Title: Gossypium hirsutum Uncharacterized protein LOC107887089 (LOC107887089)

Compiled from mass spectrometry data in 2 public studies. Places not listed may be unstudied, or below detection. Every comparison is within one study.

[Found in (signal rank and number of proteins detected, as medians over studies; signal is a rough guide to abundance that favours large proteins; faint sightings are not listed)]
mature pollen; #320 of 4400 (1 study)
anther; #410 of 3100 (1 study)
pollen, tetrad stage; #490 of 4400 (1 study)
pollen, binucleate microspore stage; #650 of 4500 (1 study)
pollen, uninucleate microspore stage; #750 of 4400 (1 study)
leaf; #780 of 3000 (1 study)
pollen; #410 of 810 (1 study)